# Lipid composition of liver from adult male C57BL/6 mice raised on control diet

Livers were taken from PBS-perfused adult male C57BL/6 mice whose mothers and who themselves were fed a standard control diet, and lipids were measured by shotgun lipidomics. These mice carry floxed Hif1a alleles without a Cre recombinase and serve as the wild-type reference in a maternal obesity study. Most lipid species are given by class and by the total carbons and double bonds of their fatty acyl chains.

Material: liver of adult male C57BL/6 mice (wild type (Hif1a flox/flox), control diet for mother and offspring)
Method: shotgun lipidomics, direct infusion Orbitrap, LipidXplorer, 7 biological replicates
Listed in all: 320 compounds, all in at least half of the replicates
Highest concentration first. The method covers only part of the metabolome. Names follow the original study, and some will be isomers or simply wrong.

name	seen_in
TG 52:3	7/7
TG 52:2	7/7
TG 52:4	7/7
TG 50:2	7/7
TG 54:4	7/7
TG 54:3	7/7
TG 54:5	7/7
TG 50:1	7/7
TG 50:3	7/7
TG 56:7	7/7
TG 54:6	7/7
TG 56:6	7/7
PC 34:2	7/7
TG 52:5	7/7
PC 36:4	7/7
TG 54:2	7/7
TG 56:5	7/7
PC 34:1	7/7
PC 38:6	7/7
TG 56:8	7/7
TG 58:8	7/7
TG 58:7	7/7
TG 56:4	7/7
PC 36:2	7/7
PC 38:4	7/7
TG 54:7	7/7
PC 36:3	7/7
PE 38:4	7/7
PE 38:6	7/7
CE 18:1	7/7
TG 50:4	7/7
TG 58:9	7/7
TG 56:3	7/7
TG 48:1	7/7
TG 48:2	7/7
TG 58:6	7/7
PC 38:5	7/7
PC 40:6	7/7
TG 48:5	7/7
TG 52:6	7/7
CE 18:2	7/7
TG 48:4	7/7
PE 36:4	7/7
PE 38:5	7/7
PE 40:6	7/7
TG 58:10	7/7
TG 56:2	7/7
TG 40:4	7/7
TG 56:9	7/7
TG 58:5	7/7
LPC 16:0	7/7
DG 34:1	7/7
DG 34:2	7/7
DG 36:2	7/7
PC 36:1	7/7
PS 38:4	7/7
PE 40:7	7/7
PC 40:7	7/7
PC 34:3	7/7
DG 36:3	7/7
TG 38:1	7/7
PC 32:0	7/7
CE 16:1	7/7
TG 48:0	7/7
PC 36:5	7/7
PE 36:2	7/7
TG 48:3	7/7
PE 34:2	7/7
PS 40:6	7/7
TG 38:0	7/7
PC 32:1	7/7
LPC 20:4	7/7
TG 36:0	7/7
PE 36:3	7/7
LPC 18:2	7/7
TG 58:4	7/7
TG 54:8	7/7
LPC 18:0	7/7
TG 40:1	7/7
LPE 18:0	7/7
TG 50:5	7/7
PC 38:7	7/7
MG 16:0	7/7
CE 20:4	7/7
LPC 22:6	7/7
SM 18:1;O2/24:1	7/7
LPC 18:1	7/7
SM 18:1;O2/16:0	7/7
TG 58:3	7/7
SM 18:1;O2/24:0	7/7
LPE 16:0	7/7
LPE 20:4	7/7
TG 46:1	7/7
CE 16:0	7/7
TG 40:0	7/7
MG 18:1	7/7
LPE 22:6	7/7
TG 40:2	7/7
TG 58:11	7/7
PE 40:5	7/7
TG 36:1	7/7
DG 34:3	7/7
DG 36:4	7/7
PS 36:4	7/7
PC 38:2	7/7
TG 42:1	7/7
DG 32:1	7/7
PG 34:1	7/7
MG 18:0	7/7
TG 52:7	7/7
TG 51:2	7/7
LPE 18:1	7/7
Cer 18:1;O2/24:1	7/7
TG 46:0	7/7
TG 53:3	7/7
PE 34:1	7/7
TG 46:2	7/7
TG 30:0	7/7
TG 51:3	7/7
PE 38:7	7/7
TG 58:2	7/7
CE 18:0	7/7
PG 34:2	7/7
CE 18:3	7/7
PE 36:5	7/7
PS 38:6	7/7
TG 38:2	7/7
LPC 20:3	7/7
PS 38:3	7/7
TG 44:1	7/7
TG 56:10	7/7
PC 40:4	7/7
DG 38:4	7/7
DG 38:2	7/7
TG 42:2	7/7
TG 40:3	7/7
PS 36:1	7/7
TG 42:0	7/7
PC 32:2	7/7
DG 38:3	7/7
DG 36:1	7/7
PS 40:5	7/7
TG 53:4	7/7
TG 53:7	7/7
TG 53:2	7/7
PS 36:2	7/7
DG 32:0	7/7
Cer 18:1;O2/22:0	7/7
PE 36:1	7/7
PC 34:4	7/7
TG 40:7	7/7
HexCer 18:1;O2/22:0	7/7
PG 36:2	7/7
Cer 18:1;O2/24:0	7/7
PE 40:4	7/7
LPE 18:2	7/7
PS 40:4	7/7
MG 18:2	7/7
TG 50:6	7/7
PE 34:3	7/7
PC O-38:4	7/7
DG 32:2	7/7
PC O-34:0	7/7
Cer 18:1;O2/16:0	7/7
PC 36:6	7/7
CE 20:3	7/7
PG 36:3	7/7
TG 54:9	7/7
TG 49:2	7/7
LPC 16:1	7/7
HexCer 18:1;O2/24:0	7/7
HexCer 18:1;O2/24:1	7/7
PC 42:3	7/7
PS 38:5	7/7
SM 18:1;O2/18:0	7/7
SM 18:1;O2/22:1	6/7
PC 38:1	7/7
TG 49:1	7/7
HexCer 18:1;O2/16:0	7/7
DG 38:5	7/7
PC 42:7	7/7
PC 30:0	7/7
PC 42:6	7/7
TG 51:4	7/7
PS 40:7	7/7
TG 32:1	7/7
MG 14:0	7/7
PC 40:3	7/7
SM 18:1;O2/26:0	7/7
PC O-38:3	7/7
TG 44:2	5/7
Cer 18:1;O2/24:2	7/7
TG 51:1	7/7
DG 38:1	7/7
PE 38:2	7/7
PG 32:1	7/7
HexCer 18:1;O2/18:0	7/7
MG 16:1	7/7
Cer 18:1;O2/22:2	7/7
TG 49:3	7/7
PS 34:1	7/7
TG 40:6	6/7
CE 20:1	6/7
DG 30:0	7/7
LPC 18:3	7/7
DG 28:0	7/7
PE O-38:4	7/7
TG 40:5	7/7
PE O-36:4	7/7
DG 30:1	7/7
Cer 18:1;O2/22:1	7/7
MG 14:2	7/7
MG 12:0	7/7
PC 42:5	7/7
PC 42:4	7/7
PC O-34:1	7/7
TG 45:0	7/7
LPC O-20:5	7/7
PG 36:1	7/7
Hex2Cer 18:1;O2/22:0	7/7
PC O-36:1	7/7
TG 47:0	7/7
LPC 20:5	7/7
Hex2Cer 18:1;O2/24:1	7/7
TG 47:1	7/7
TG 34:4	7/7
PA 34:1	7/7
LPC 20:2	7/7
TG 53:5	4/7
Cer 18:1;O2/20:0	7/7
PA 34:2	7/7
PC 40:2	7/7
PE O-38:5	7/7
PC 32:3	7/7
TG 56:11	4/7
TG 55:4	4/7
PS 38:2	7/7
TG 37:0	7/7
HexCer 18:1;O2/20:0	7/7
PE 40:3	7/7
CE 14:0	4/7
PC 30:1	7/7
Hex2Cer 18:1;O2/24:0	7/7
TG 41:0	7/7
CE 20:0	4/7
PS 40:3	7/7
PS 36:0	7/7
TG 47:2	7/7
TG 55:3	4/7
LPC 20:1	7/7
TG 55:5	4/7
PC O-40:5	7/7
PE O-38:3	7/7
TG 41:1	7/7
Hex2Cer 18:1;O2/16:0	7/7
PE 38:1	7/7
LPE 22:4	7/7
Cer 18:1;O2/12:0	7/7
PS 42:6	6/7
TG 37:1	7/7
HexCer 18:1;O2/22:2	7/7
TG 39:1	7/7
LPC 22:4	7/7
DG 36:0	7/7
TG 49:0	7/7
Cer 18:1;O2/18:0	7/7
LPC 20:0	7/7
PE O-38:6	7/7
PC O-40:4	7/7
LPE 20:1	7/7
TG 42:7	5/7
TG 39:0	7/7
PE O-40:5	7/7
TG 43:0	7/7
PE O-40:4	7/7
TG 45:1	7/7
PE 36:6	7/7
Hex2Cer 18:1;O2/18:2	6/7
TG 57:7	4/7
SM 18:1;O2/26:1	7/7
PC O-40:3	7/7
SM 18:1;O2/18:1	7/7
PE O-40:6	7/7
PS 38:1	7/7
TG 53:1	7/7
PS 40:2	6/7
PE 34:4	6/7
TG 41:2	6/7
TG 53:9	6/7
Cer 18:1;O2/16:1	7/7
LPE 20:5	7/7
TG 43:1	7/7
TG 39:2	7/7
PC O-34:2	4/7
PS 32:0	4/7
PS 42:5	5/7
PS 42:7	5/7
PE 40:2	7/7
PG 32:2	6/7
PC O-38:2	6/7
PA 36:2	4/7
PS 34:0	4/7
TG 37:2	7/7
TG 55:2	4/7
Hex2Cer 18:1;O2/20:2	4/7
Hex2Cer 18:1;O2/18:1	4/7
TG 47:3	6/7
PE O-36:1	5/7
Hex2Cer 18:1;O2/20:0	4/7
HexCer 18:1;O2/24:2	5/7
LPC 22:1	7/7
PC 36:7	6/7
TG 45:2	6/7
Hex2Cer 18:1;O2/22:1	4/7
HexCer 18:1;O2/20:2	4/7
TG 41:3	4/7
LPC O-16:1	7/7
TG 39:4	5/7
LPC O-18:1	6/7
TG 39:3	4/7

Triacylglycerols with 50 to 54 carbons and two to four double bonds lead the list, as expected for liver, which stores and exports neutral fat. The leading phospholipids are phosphatidylcholines such as PC 34:2, 36:4 and 38:6 and arachidonate- or DHA-bearing phosphatidylethanolamines, with cholesteryl oleate the main cholesteryl ester. Sum-composition names do not resolve individual fatty acids, so several isomers may sit behind one entry.